# Transcription initiation factor TFIID subunit 12 (Taf12), Mus musculus

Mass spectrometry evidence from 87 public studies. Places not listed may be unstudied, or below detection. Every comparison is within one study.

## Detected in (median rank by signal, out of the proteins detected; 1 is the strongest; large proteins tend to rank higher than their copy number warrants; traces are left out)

* mammary tumor cells — rank 1000 of 2700 (1 study)
* mIMCD3 cells — rank 1800 of 5400 (1 study)
* bone marrow inflammatory monocytes — rank 2100 of 6700 (1 study)
* Neuro-2a cells — rank 2400 of 7200 (2 studies, 2100 to 2800)
* CD4+ T cells — rank 2600 of 7100 (5 studies, 1800 to 4000)
* hematopoietic progenitor cells — rank 2700 of 6600 (1 study)
* microglia — rank 2800 of 6700 (4 studies, 2300 to 4500)
* J774A.1 cells — rank 2800 of 5900 (1 study)
* blood myeloid cells — rank 2900 of 6000 (1 study)
* hepatoma cells — rank 3500 of 8600 (1 study)
* pancreatic epithelial cells — rank 2800 of 5400 (1 study)
* spermatocytes — rank 3400 of 7000 (1 study)
* mast cells — rank 3300 of 6600 (1 study)
* pancreatic cancer organoids — rank 3000 of 5100 (1 study)
* immortalized bone marrow-derived macrophages — rank 3400 of 6300 (1 study)
* retina — rank 3800 of 7700 (1 study)
* CD8+ T cells — rank 3500 of 6700 (7 studies, 2000 to 4300)
* activated splenocytes — rank 3100 of 5000 (1 study)
* Th2 cells — rank 3700 of 7100 (1 study)
* RAW264.7 cells — rank 3500 of 6200 (1 study)
* astrocytes — rank 3500 of 6200 (1 study)
* colon epithelium (Mus musculus with Citrobacter rodentium) — rank 3600 of 6300 (1 study)
* BMA3.1A7 cells — rank 3400 of 5500 (1 study)
* T cells — rank 3800 of 6800 (2 studies, 3800 to 3900)
* spinal cord stem cell cultures — rank 4200 of 7700 (1 study)
* IMG microglial cells — rank 4300 of 7700 (2 studies, 3400 to 5100)
* brown adipose tissue — rank 4300 of 7900 (1 study)
* visceral adipose tissue — rank 4600 of 8700 (1 study)
* round spermatids — rank 4200 of 7000 (1 study)
* pancreatic cancer cells — rank 4300 of 7100 (1 study)
* embryonic stem cells — rank 4200 of 6800 (6 studies, 3000 to 5000)
* cortical neurons — rank 4300 of 7000 (2 studies, 2800 to 5700)
* thymus — rank 4600 of 7900 (2 studies, 4500 to 4600)
* subcutaneous adipose tissue — rank 4800 of 8700 (1 study)
* lymph node T cells — rank 4300 of 7000 (1 study)
* glomerulus — rank 4200 of 6300 (3 studies, 3600 to 5200)
* embryonic fibroblasts — rank 4800 of 8200 (5 studies, 3700 to 6200)
* hepatocytes — rank 4500 of 7100 (2 studies, 4200 to 4800)
* BV-2 cells — rank 4200 of 6200 (3 studies, 3700 to 5000)
* testis — rank 5300 of 9600 (2 studies, 5000 to 5600)
* pancreatic islets — rank 5000 of 8500 (2 studies, 4500 to 5500)
* spleen — rank 4900 of 8100 (3 studies, 4000 to 5300)
* somites — rank 4900 of 7800 (1 study)
* bone marrow-derived macrophages — rank 5000 of 7800 (1 study)
* posterior presomitic mesoderm — rank 5000 of 7800 (1 study)
* blood progenitor cells — rank 5200 of 8300 (1 study)
* spermatogonia — rank 4900 of 7300 (1 study)
* colon — rank 5300 of 8200 (2 studies, 5000 to 5700)
* anterior presomitic mesoderm — rank 5200 of 7800 (1 study)
* B cells — rank 5200 of 7500 (1 study)
* lung — rank 5800 of 9100 (2 studies, 5200 to 6400)
* ovary — rank 5500 of 7900 (1 study)

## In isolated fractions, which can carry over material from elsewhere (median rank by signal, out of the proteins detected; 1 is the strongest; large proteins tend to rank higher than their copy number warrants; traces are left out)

* pluripotent stem cells, chromatin — rank 1500 of 5600 (1 study)

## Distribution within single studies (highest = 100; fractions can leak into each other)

* microglia 100, BV-2 cells 22, cultured microglia 12
* fractions of neural stem cells: nucleus 100, whole 40, cytosol 30

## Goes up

* activated vs naive — primary B cells from mouse lymph nodes — 1.9-fold (n=3)
* LPS and IL-4 (24 h) vs naive — CD19+ B cells sorted from lymph nodes of adult C57BL/6 mice — 1.9-fold (n=3)
* anti-CD40 (40 h) vs naive — B cells purified from lymph nodes of adult C57BL/6 mice — 3.3-fold (n=3)
* anti-CD40 + IL-4 (40 h) vs naive — B cells purified from lymph nodes of adult C57BL/6 mice — 3.3-fold (n=3)
* anti-IgM (40 h) vs naive — B cells purified from lymph nodes of adult C57BL/6 mice — 2.8-fold (n=3)
* anti-IgM + anti-CD40 (40 h) vs naive — B cells purified from lymph nodes of adult C57BL/6 mice — 3-fold (n=3); this study has 2 more such comparisons
* 48 h vs 0 h — mouse embryonic stem cell-derived gastruloids — quantified only in 48 h (n=3)
* 72 h vs 0 h — mouse embryonic stem cell-derived gastruloids — quantified only in 72 h (n=3)
* 96 h vs 0 h — mouse embryonic stem cell-derived gastruloids — quantified only in 96 h (n=3)
* 120 h vs 0 h — mouse embryonic stem cell-derived gastruloids — quantified only in 120 h (n=3)
* valinomycin vs vehicle — mouse NIH-3T3 fibroblasts — 1.7-fold (n=3)
* spared nerve injury vs sham surgery, 14 days after — sciatic nerve of 4-week-old male mice — 1.5-fold (n=6)

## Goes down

* MYCi361 vs untreated, both activated — primary B cells from mouse lymph nodes — 1.6-fold (n=3)
* epiblast-like stem cells (72 h) vs 2iL ground state — mouse E14Tg2a embryonic stem cells — quantified only in 2iL ground state (n=3)

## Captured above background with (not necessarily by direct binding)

* BRD2 (anti-mAID) pull-down vs IgG control — anti-mAID pull-downs from nuclear extracts of mouse embryonic stem cells with endogenous BRD2-mAID-V5 — quantified only in BRD2 pull-down (n=3)

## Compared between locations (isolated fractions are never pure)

* nucleus vs whole cell input — mouse neural stem cells — 2.5-fold higher (n=4)
* nucleus vs cytosol — mouse neural stem cells — 3.2-fold higher (n=4)

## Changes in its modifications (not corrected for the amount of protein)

* S51 phosphorylation (Q8VE65): quizartinib (24 h) vs untreated — mouse Ba/F3 cells expressing FLT3-ITD with the insertion in the juxtamembrane domain — 2-fold higher (n=4)
* S51 phosphorylation (Q8VE65): 450 mOsm/l medium vs 350 mOsm/l control, both at 37 °C — quiescent primary lung fibroblasts from mice, grown to confluence in culture — 1.3-fold lower (n=2)
* T46 phosphorylation (Q8VE65): ruxolitinib and EPO vs EPO alone, wild-type JAK2 — mouse Ba/F3 pro-B cells expressing JAK2 — quantified only in WT EPO (n=4)